Title: SPHK2 (Sphingosine kinase 2) in Arabidopsis thaliana [F2Y4A3]

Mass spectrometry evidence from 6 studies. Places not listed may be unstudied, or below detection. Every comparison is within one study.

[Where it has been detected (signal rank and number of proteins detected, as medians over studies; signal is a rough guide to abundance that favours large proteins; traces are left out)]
  root: no. 1400 of 7100 (2 studies, 1300 to 1500)
  whole plant: no. 1800 of 7300 (2 studies, 820 to 2800)

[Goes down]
  nitrogen starvation vs control with nitrogen, in atg7 knockout, in Arabidopsis thaliana plants: 7× (n=4)
  nitrogen starvation vs control with nitrogen, in atg8 nine-gene mutant, in Arabidopsis thaliana plants: 5.9× (n=4)

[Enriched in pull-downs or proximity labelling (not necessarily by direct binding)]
  SWP73B-YFP pull-down vs YFP-only control, in anti-GFP pull-downs from three-week-old Arabidopsis thaliana plants: 14× (n=6)